== TMEM201 (Transmembrane protein 201) in Chlorocebus sabaeus ==

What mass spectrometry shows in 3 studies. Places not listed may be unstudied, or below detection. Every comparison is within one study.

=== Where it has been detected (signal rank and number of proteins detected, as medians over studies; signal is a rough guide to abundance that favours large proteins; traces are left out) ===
- COS-7 cells	#2700 of 7900 (1 study)
- Vero E6 cells (Chlorocebus sabaeus with Severe acute respiratory syndrome coronavirus 2)	#3200 of 5200 (2 studies, 2600 to 3700)
- Vero E6 cells	#3300 of 5100 (2 studies, 2600 to 3900)